PA14_11970 Putative 3-methyladenine DNA glycosylase in Pseudomonas aeruginosa

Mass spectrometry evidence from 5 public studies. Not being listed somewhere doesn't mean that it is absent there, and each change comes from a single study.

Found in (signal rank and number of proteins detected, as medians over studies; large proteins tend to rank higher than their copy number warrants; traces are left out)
cultured cells [#1400 of 2700 (4 studies, 850 to 2300)]

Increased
Pseudomonas aeruginosa UCBPP-PA14 cells in MOPS minimal medium | nutrient-replete growth vs 48 h nitrogen starvation | 2.2x (n=4)
Pseudomonas aeruginosa PA14 liquid cultures | 3 h vs 1 h of growth | 1.6x (n=4)